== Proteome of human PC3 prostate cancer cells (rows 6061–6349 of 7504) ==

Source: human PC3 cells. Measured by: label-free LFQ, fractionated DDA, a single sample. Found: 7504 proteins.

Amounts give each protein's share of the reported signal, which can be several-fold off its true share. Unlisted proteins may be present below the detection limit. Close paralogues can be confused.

PIAS1 – E3 SUMO-protein ligase PIAS1 [3.2 ppm]
ZNF131 – Zinc finger protein 131 [3.2 ppm]
ZNF668 – Zinc finger protein 668 [3.2 ppm]
ZNF292 – Zinc finger protein 292 [3.2 ppm]
RAF1 – RAF proto-oncogene serine/threonine-protein kinase [3.2 ppm]
BIRC5 – Baculoviral IAP repeat-containing protein 5 [3.2 ppm]
ERBB2 – Receptor tyrosine-protein kinase erbB-2 [3.2 ppm]
CYB561 – Transmembrane ascorbate-dependent reductase CYB561 [3.2 ppm]
A0A2R8Y611 [3.2 ppm]
BORCS6 – BLOC-1-related complex subunit 6 [3.2 ppm]
ACAD11 – Acyl-CoA dehydrogenase family member 11 [3.2 ppm]
ODC1 – Ornithine decarboxylase [3.2 ppm]
CAPN5 – Calpain-5 [3.2 ppm]
PIAS2 – E3 SUMO-protein ligase PIAS2 [3.2 ppm]
GPN2 – GPN-loop GTPase 2 [3.2 ppm]
TAB3 – TGF-beta-activated kinase 1 and MAP3K7-binding protein 3 [3.2 ppm]
ITFG1 – T-cell immunomodulatory protein [3.2 ppm]
GMNN – Geminin [3.2 ppm]
KLF16 – Krueppel-like factor 16 [3.2 ppm]
FITM2 – Acyl-coenzyme A diphosphatase FITM2 [3.2 ppm]
TBC1D20 – TBC1 domain family member 20 [3.2 ppm]
OGFOD3 – 2-oxoglutarate and iron-dependent oxygenase domain-containing protein 3 [3.2 ppm]
ZFAND6 – AN1-type zinc finger protein 6 [3.2 ppm]
RNF170 – E3 ubiquitin-protein ligase RNF170 [3.2 ppm]
PAK1 – Serine/threonine-protein kinase PAK 1 [3.2 ppm]
SLC39A11 – Zinc transporter ZIP11 [3.2 ppm]
BICD1 – Protein bicaudal D homolog 1 [3.2 ppm]
MARF1 – Meiosis regulator and mRNA stability factor 1 [3.2 ppm]
USP1 – Ubiquitin carboxyl-terminal hydrolase 1 [3.2 ppm]
PHF10 – PHD finger protein 10 [3.2 ppm]
PSMB9 – Proteasome subunit beta type-9 [3.2 ppm]
MAGI1 – Membrane-associated guanylate kinase, WW and PDZ domain-containing protein 1 [3.2 ppm]
ADPRH – ADP-ribosylhydrolase ARH1 [3.2 ppm]
NOTCH3 – Neurogenic locus notch homolog protein 3 [3.2 ppm]
SORT1 – Sortilin [3.2 ppm]
TMEM209 – Transmembrane protein 209 [3.2 ppm]
HDDC3 – Guanosine-3',5'-bis(diphosphate) 3'-pyrophosphohydrolase MESH1 [3.2 ppm]
C2orf49 – Ashwin [3.2 ppm]
KANSL1 – KAT8 regulatory NSL complex subunit 1 [3.2 ppm]
ZBTB11 – Zinc finger and BTB domain-containing protein 11 [3.2 ppm]
SCOC – Short coiled-coil protein [3.2 ppm]
ARHGAP39 – Rho GTPase-activating protein 39 [3.2 ppm]
AP1S3 – AP-1 complex subunit sigma-3 [3.2 ppm]
TMEM128 – Transmembrane protein 128 [3.2 ppm]
TRIM9 – E3 ubiquitin-protein ligase TRIM9 [3.2 ppm]
FCHSD1 – F-BAR and double SH3 domains protein 1 [3.1 ppm]
TSKU – Tsukushi [3.1 ppm]
ARFRP1 – ADP-ribosylation factor-related protein 1 [3.1 ppm]
MUL1 – Mitochondrial ubiquitin ligase activator of NFKB 1 [3.1 ppm]
PIGO – GPI ethanolamine phosphate transferase 3, catalytic subunit [3.1 ppm]
KRIT1 – Krev interaction trapped protein 1 [3.1 ppm]
CAND2 – Cullin-associated NEDD8-dissociated protein 2 [3.1 ppm]
CYP2S1 – Cytochrome P450 2S1 [3.1 ppm]
CCNB2 – G2/mitotic-specific cyclin-B2 [3.1 ppm]
GPRIN1 – G protein-regulated inducer of neurite outgrowth 1 [3.1 ppm]
NEK1 – Serine/threonine-protein kinase Nek1 [3.1 ppm]
NOL4L – Nucleolar protein 4-like [3.1 ppm]
CBFA2T2 – Protein CBFA2T2 [3.1 ppm]
WLS – Protein wntless homolog [3.1 ppm]
HPS5 – BLOC-2 complex member HPS5 [3.1 ppm]
KLF12 – Krueppel-like factor 12 [3.1 ppm]
FDX2 – Ferredoxin-2, mitochondrial [3.1 ppm]
EOGT – EGF domain-specific O-linked N-acetylglucosamine transferase [3.1 ppm]
SLC7A1 – High affinity cationic amino acid transporter 1 [3.1 ppm]
MTSS2 – Protein MTSS 2 [3.1 ppm]
KAT5 – Histone acetyltransferase KAT5 [3.1 ppm]
PTTG1IP – Pituitary tumor-transforming gene 1 protein-interacting protein [3.1 ppm]
SPG7 – Mitochondrial inner membrane m-AAA protease component paraplegin [3.1 ppm]
ALS2 – Alsin [3.1 ppm]
MTRF1L – Peptide chain release factor 1-like, mitochondrial [3.1 ppm]
Q6ZNF7 – cDNA FLJ16146 fis, clone BRAMY2040159, highly similar to Homo sapiens MRIP-1 mRNA [3.1 ppm]
MRPS21 – Small ribosomal subunit protein bS21m [3.1 ppm]
IQCB1 – IQ calmodulin-binding motif-containing protein 1 [3.1 ppm]
HYCC1 – Hyccin [3.1 ppm]
WDR20 – WD repeat-containing protein 20 [3.1 ppm]
CMIP – C-Maf-inducing protein [3.1 ppm]
PRKD3 – Serine/threonine-protein kinase D3 [3.1 ppm]
SPTY2D1 – Protein SPT2 homolog [3.1 ppm]
PARP12 – Protein mono-ADP-ribosyltransferase PARP12 [3.1 ppm]
PAN3 – PAB-dependent poly(A)-specific ribonuclease subunit PAN3 [3.1 ppm]
MAP3K11 – Mitogen-activated protein kinase kinase kinase 11 [3.1 ppm]
BLTP3A – Bridge-like lipid transfer protein family member 3A [3.1 ppm]
ZNF316 – Zinc finger protein 316 [3.1 ppm]
MID1 – E3 ubiquitin-protein ligase Midline-1 [3.1 ppm]
ALG6 – Dolichyl pyrophosphate Man9GlcNAc2 alpha-1,3-glucosyltransferase [3 ppm]
MSANTD2 – Myb/SANT-like DNA-binding domain-containing protein 2 [3 ppm]
TMEM223 – Transmembrane protein 223 [3 ppm]
CFAP418 – Cilia- and flagella-associated protein 418 [3 ppm]
ZDHHC17 – Palmitoyltransferase ZDHHC17 [3 ppm]
PHF20L1 – PHD finger protein 20-like protein 1 [3 ppm]
DMAC1 – Distal membrane-arm assembly complex protein 1 [3 ppm]
CCN1 – CCN family member 1 [3 ppm]
FOSL2 – Fos-related antigen 2 [3 ppm]
KANSL2 – KAT8 regulatory NSL complex subunit 2 [3 ppm]
TRPC4AP – Short transient receptor potential channel 4-associated protein [3 ppm]
PMS1 – PMS1 protein homolog 1 [3 ppm]
LRR1 – Leucine-rich repeat protein 1 [3 ppm]
TCHH – Trichohyalin [3 ppm]
BDH2 – Dehydrogenase/reductase SDR family member 6 [3 ppm]
ALKBH7 – Alpha-ketoglutarate-dependent dioxygenase alkB homolog 7, mitochondrial [3 ppm]
DCAF12 – DDB1- and CUL4-associated factor 12 [3 ppm]
SPTA1 – Spectrin alpha chain, erythrocytic 1 [3 ppm]
SLC25A21 – Mitochondrial 2-oxodicarboxylate carrier [3 ppm]
HSD17B8 – (3R)-3-hydroxyacyl-CoA dehydrogenase [3 ppm]
SMIM1 – Small integral membrane protein 1 [3 ppm]
MIB2 – E3 ubiquitin-protein ligase MIB2 [3 ppm]
HAUS8 – HAUS augmin-like complex subunit 8 [3 ppm]
DDR2 – Discoidin domain-containing receptor 2 [3 ppm]
AK5 – Adenylate kinase isoenzyme 5 [3 ppm]
TMEM160 – Transmembrane protein 160 [3 ppm]
KAT6A – Histone acetyltransferase KAT6A [3 ppm]
POMGNT2 – Protein O-linked-mannose beta-1,4-N-acetylglucosaminyltransferase 2 [3 ppm]
LONP2 – Lon protease homolog 2, peroxisomal [3 ppm]
ZNF608 – Zinc finger protein 608 [3 ppm]
FAM98C – Protein FAM98C [2.9 ppm]
COMMD3 – COMM domain-containing protein 3 [2.9 ppm]
PNPLA8 – Calcium-independent phospholipase A2-gamma [2.9 ppm]
CCDC71L – Coiled-coil domain-containing protein 71L [2.9 ppm]
SLC9A1 – Sodium/hydrogen exchanger 1 [2.9 ppm]
RPP14 – Ribonuclease P protein subunit p14 [2.9 ppm]
ABLIM1 [2.9 ppm]
ANXA13 – Annexin [2.9 ppm]
TFDP1 – Transcription factor Dp-1 [2.9 ppm]
NAB2 – NGFI-A-binding protein 2 [2.9 ppm]
WNT7A – Protein Wnt-7a [2.9 ppm]
LHFPL2 – LHFPL tetraspan subfamily member 2 protein [2.9 ppm]
ZNF22 – Zinc finger protein 22 [2.9 ppm]
ZNF609 – Zinc finger protein 609 [2.9 ppm]
NIN – Ninein [2.9 ppm]
FCGRT – IgG receptor FcRn large subunit p51 [2.9 ppm]
PAPOLG – Poly(A) polymerase gamma [2.9 ppm]
MTA3 – Metastasis-associated protein MTA3 [2.9 ppm]
GPR180 – Integral membrane protein GPR180 [2.9 ppm]
RTN4IP1 – NAD(P)H oxidoreductase RTN4IP1, mitochondrial [2.9 ppm]
LRP8 – Low-density lipoprotein receptor-related protein 8 [2.9 ppm]
PUS10 – tRNA pseudouridine synthase Pus10 [2.9 ppm]
RIOK1 – Serine/threonine-protein kinase RIO1 [2.9 ppm]
PYGO2 – Pygopus homolog 2 [2.9 ppm]
GORASP1 – Golgi reassembly-stacking protein 1 [2.9 ppm]
B4DZC6 – BBSome complex member BBS5 [2.9 ppm]
C6orf120 – UPF0669 protein C6orf120 [2.9 ppm]
MAPK9 – Mitogen-activated protein kinase 9 [2.8 ppm]
SUPT7L – STAGA complex 65 subunit gamma [2.8 ppm]
SLC15A4 – Solute carrier family 15 member 4 [2.8 ppm]
NFKBIA – NF-kappa-B inhibitor alpha [2.8 ppm]
PACS2 – Phosphofurin acidic cluster sorting protein 2 [2.8 ppm]
SMIM7 – Small integral membrane protein 7 [2.8 ppm]
APH1A – Gamma-secretase subunit APH-1A [2.8 ppm]
MTRES1 – Mitochondrial transcription rescue factor 1 [2.8 ppm]
ZNF845 – Zinc finger protein 845 [2.8 ppm]
INPP5B – Type II inositol 1,4,5-trisphosphate 5-phosphatase [2.8 ppm]
ENGASE – Cytosolic endo-beta-N-acetylglucosaminidase [2.8 ppm]
KCNAB2 – Voltage-gated potassium channel subunit beta-2 [2.8 ppm]
KCTD3 – BTB/POZ domain-containing protein KCTD3 [2.8 ppm]
ZNF121 – Zinc finger protein 121 [2.8 ppm]
LARP6 – La-related protein 6 [2.8 ppm]
SLC23A2 – Solute carrier family 23 member 2 [2.8 ppm]
ATG4A – Cysteine protease ATG4A [2.8 ppm]
POLE2 – DNA polymerase epsilon subunit 2 [2.8 ppm]
MYO9A – Unconventional myosin-IXa [2.8 ppm]
ATG14 – Beclin 1-associated autophagy-related key regulator [2.8 ppm]
NOTCH1 – Neurogenic locus notch homolog protein 1 [2.8 ppm]
GPATCH1 – G patch domain-containing protein 1 [2.8 ppm]
SKI – Ski oncogene [2.8 ppm]
EIF4ENIF1 – Eukaryotic translation initiation factor 4E transporter [2.8 ppm]
DTWD2 – tRNA-uridine aminocarboxypropyltransferase 2 [2.8 ppm]
ZNF581 – Zinc finger protein 581 [2.8 ppm]
MCUB – Calcium uniporter regulatory subunit MCUb, mitochondrial [2.8 ppm]
FBN2 – Fibrillin-2 [2.8 ppm]
CADM4 – Cell adhesion molecule 4 [2.8 ppm]
OASL – 2'-5'-oligoadenylate synthase-like protein [2.8 ppm]
WDCP – WD repeat and coiled-coil-containing protein [2.8 ppm]
SPPL2A – Signal peptide peptidase-like 2A [2.8 ppm]
LHPP – Phospholysine phosphohistidine inorganic pyrophosphate phosphatase [2.8 ppm]
FBN1 – Fibrillin-1 [2.8 ppm]
POLR3H – DNA-directed RNA polymerase III subunit RPC8 [2.8 ppm]
SOX13 – Transcription factor SOX-13 [2.8 ppm]
CLEC16A – Protein CLEC16A [2.8 ppm]
RAB27A – Ras-related protein Rab-27A [2.8 ppm]
UBL3 – Ubiquitin-like protein 3 [2.8 ppm]
CLMP – CXADR-like membrane protein [2.8 ppm]
CCDC85C – Coiled-coil domain-containing protein 85C [2.8 ppm]
KDM4A – Lysine-specific demethylase 4A [2.8 ppm]
RNF169 – E3 ubiquitin-protein ligase RNF169 [2.8 ppm]
NTAQ1 – Protein N-terminal glutamine amidohydrolase [2.8 ppm]
MT-ND2 – NADH-ubiquinone oxidoreductase chain 2 [2.7 ppm]
TMEM185B/TMEM185A – Transmembrane protein 185B [2.7 ppm]
TTC3 – E3 ubiquitin-protein ligase TTC3 [2.7 ppm]
ACSS1 – Acetyl-coenzyme A synthetase 2-like, mitochondrial [2.7 ppm]
CCDC8 – Coiled-coil domain-containing protein 8 [2.7 ppm]
CMTM3 – CKLF-like MARVEL transmembrane domain-containing protein 3 [2.7 ppm]
FASTKD1 – FAST kinase domain-containing protein 1, mitochondrial [2.7 ppm]
ZCCHC2 – Zinc finger CCHC domain-containing protein 2 [2.7 ppm]
ZNF644 – Zinc finger protein 644 [2.7 ppm]
ANKIB1 – Ankyrin repeat and IBR domain-containing protein 1 [2.7 ppm]
CYB5R4 – Cytochrome b5 reductase 4 [2.7 ppm]
POP5 – Ribonuclease P/MRP protein subunit POP5 [2.7 ppm]
BMP2K – BMP-2-inducible protein kinase [2.7 ppm]
PPP1R3D – Protein phosphatase 1 regulatory subunit 3D [2.7 ppm]
CENPX – Centromere protein X [2.7 ppm]
SPRYD3 – SPRY domain-containing protein 3 [2.7 ppm]
POU2F1 – POU domain, class 2, transcription factor 1 [2.7 ppm]
NAV2 – Neuron navigator 2 [2.7 ppm]
SHFL – Shiftless antiviral inhibitor of ribosomal frameshifting protein [2.7 ppm]
KCT2 – Keratinocyte-associated transmembrane protein 2 [2.7 ppm]
IFT88 – Intraflagellar transport protein 88 homolog [2.7 ppm]
NDOR1 – NADPH-dependent diflavin oxidoreductase 1 [2.7 ppm]
PHAF1 – Phagosome assembly factor 1 [2.7 ppm]
ZNRF2 – E3 ubiquitin-protein ligase ZNRF2 [2.7 ppm]
B3KQ18 – Alpha-1,3-mannosyl-glycoprotein 2-beta-N-acetylglucosaminyltransferase [2.7 ppm]
MRTFA – Myocardin-related transcription factor A [2.7 ppm]
SLC66A2 – Solute carrier family 66 member 2 [2.7 ppm]
ASDURF – ASNSD1 upstream open reading frame protein [2.7 ppm]
MSL1 – Male-specific lethal 1 homolog [2.7 ppm]
SLC37A4 – Glucose-6-phosphate exchanger SLC37A4 [2.7 ppm]
OXLD1 – Oxidoreductase-like domain-containing protein 1 [2.7 ppm]
BRMS1 – Breast cancer metastasis-suppressor 1 [2.7 ppm]
SHB – SH2 domain-containing adapter protein B [2.7 ppm]
VPS13B – Intermembrane lipid transfer protein VPS13B [2.6 ppm]
B4DLY4 – Aconitate hydratase, mitochondrial [2.6 ppm]
KLHDC2 – Kelch domain-containing protein 2 [2.6 ppm]
MELTF – Melanotransferrin [2.6 ppm]
KYAT1 – Kynurenine--oxoglutarate transaminase 1 [2.6 ppm]
RHBDD1 – Rhomboid-related protein 4 [2.6 ppm]
R3HCC1L – Coiled-coil domain-containing protein R3HCC1L [2.6 ppm]
CHPF2 – Chondroitin sulfate glucuronyltransferase [2.6 ppm]
CLN3 – Battenin [2.6 ppm]
TTC33 – Tetratricopeptide repeat protein 33 [2.6 ppm]
KDM3A – Lysine-specific demethylase 3A [2.6 ppm]
pk – Protein kinase [2.6 ppm]
TNFAIP1 – BTB/POZ domain-containing adapter for CUL3-mediated RhoA degradation protein 2 [2.6 ppm]
RAD51AP1 – RAD51-associated protein 1 [2.6 ppm]
FSD1 – Fibronectin type III and SPRY domain-containing protein 1 [2.6 ppm]
MED7 – Mediator of RNA polymerase II transcription subunit 7 [2.6 ppm]
HOXA13 – Homeobox protein Hox-A13 [2.6 ppm]
METTL9 – Protein-L-histidine N-pros-methyltransferase [2.6 ppm]
RPL39/RPL39P5 – Large ribosomal subunit protein eL39 [2.6 ppm]
FOXJ2 – Forkhead box protein J2 [2.6 ppm]
UBAP1 – Ubiquitin-associated protein 1 [2.6 ppm]
HNMT – Histamine N-methyltransferase [2.6 ppm]
PPP2R5B – Serine/threonine-protein phosphatase 2A 56 kDa regulatory subunit beta isoform [2.6 ppm]
IFT122 – Intraflagellar transport protein 122 homolog [2.6 ppm]
PCSK1N – ProSAAS [2.6 ppm]
CFAP410 – Cilia- and flagella-associated protein 410 [2.6 ppm]
B4DG31 – Plastin-3 [2.6 ppm]
TSPAN13/TSPAN31 – Tetraspanin-13 [2.6 ppm]
TTC7B – Tetratricopeptide repeat protein 7B [2.6 ppm]
MMACHC – Cyanocobalamin reductase / alkylcobalamin dealkylase [2.6 ppm]
FAM133B/FAM133A – Protein FAM133B [2.6 ppm]
PPP3CC – Serine/threonine-protein phosphatase 2B catalytic subunit gamma isoform [2.6 ppm]
MICU2 – Calcium uptake protein 2, mitochondrial [2.6 ppm]
RFX5 – DNA-binding protein RFX5 [2.6 ppm]
MARVELD1 – MARVEL domain-containing protein 1 [2.6 ppm]
WDR54 – WD repeat-containing protein 54 [2.6 ppm]
ZFAND2B – AN1-type zinc finger protein 2B [2.6 ppm]
FAM241A – Uncharacterized protein FAM241A [2.6 ppm]
INO80C – INO80 complex subunit C [2.6 ppm]
ANGEL2 – Protein angel homolog 2 [2.5 ppm]
STX17 – Syntaxin-17 [2.5 ppm]
ERCC6 – DNA excision repair protein ERCC-6 [2.5 ppm]
DESI2 – Deubiquitinase DESI2 [2.5 ppm]
YEATS2 – YEATS domain-containing protein 2 [2.5 ppm]
CPQ – Carboxypeptidase Q [2.5 ppm]
LARP1B – La-related protein 1B [2.5 ppm]
ASH1L – Histone-lysine N-methyltransferase ASH1L [2.5 ppm]
EVA1A – Protein eva-1 homolog A [2.5 ppm]
UNC13B – Protein unc-13 homolog B [2.5 ppm]
SELENOM – Selenoprotein M [2.5 ppm]
AIRIM – AFG2-interacting ribosome maturation factor [2.5 ppm]
TMEM135 – Transmembrane protein 135 [2.5 ppm]
NDFIP2 – NEDD4 family-interacting protein 2 [2.5 ppm]
SNX16 – Sorting nexin-16 [2.5 ppm]
NKIRAS1 – NF-kappa-B inhibitor-interacting Ras-like protein 1 [2.5 ppm]
SLC41A3 – Solute carrier family 41 member 3 [2.5 ppm]
COL9A3 – Collagen alpha-3(IX) chain [2.5 ppm]
TMEM161B – Transmembrane protein 161B [2.5 ppm]
B4DN17 – Methenyltetrahydrofolate synthase domain-containing protein [2.5 ppm]
THEM4 – Acyl-coenzyme A thioesterase THEM4 [2.5 ppm]
CCDC92 – Coiled-coil domain-containing protein 92 [2.5 ppm]
ZBTB7A – Zinc finger and BTB domain-containing protein 7A [2.5 ppm]
CASP14 – Caspase-14 [2.5 ppm]
MFSD6 – Major facilitator superfamily domain-containing protein 6 [2.5 ppm]
MED9 – Mediator of RNA polymerase II transcription subunit 9 [2.5 ppm]
ZNHIT3 – Zinc finger HIT domain-containing protein 3 [2.5 ppm]
SUFU – Suppressor of fused homolog [2.5 ppm]
PCBP4 – Poly(rC)-binding protein 4 [2.5 ppm]
INTS11 – Integrator complex subunit 11 [2.5 ppm]
ALKBH3 – Alpha-ketoglutarate-dependent dioxygenase alkB homolog 3 [2.5 ppm]
DICER1 – Endoribonuclease Dicer [2.5 ppm]